== Oreochromis niloticus Nascent polypeptide-associated complex subunit alpha (naca) ==

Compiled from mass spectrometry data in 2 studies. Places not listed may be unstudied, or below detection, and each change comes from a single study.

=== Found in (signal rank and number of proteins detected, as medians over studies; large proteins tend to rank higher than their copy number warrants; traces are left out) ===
- gill cyst (Oreochromis niloticus with Oreochromis aureus with Myxobolus bejeranoi); #760 of 2300 (1 study)
- gill (Oreochromis niloticus with Oreochromis aureus); #790 of 2200 (1 study)
- gill (Oreochromis niloticus with Oreochromis aureus with Myxobolus bejeranoi); #790 of 2200 (1 study)
- kidney; #760 of 1100 (1 study)